# Equus caballus synaptopodin 2-like (SYNPO2L)

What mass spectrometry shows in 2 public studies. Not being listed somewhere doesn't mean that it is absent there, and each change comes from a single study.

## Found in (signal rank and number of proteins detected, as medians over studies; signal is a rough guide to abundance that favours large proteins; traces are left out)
left ventricle — no. 1500 of 4500 (1 study)
right ventricle — no. 2000 of 4600 (1 study)
left atrium — no. 1700 of 3500 (2 studies, 1600 to 1900)
right atrium — no. 2100 of 4800 (1 study)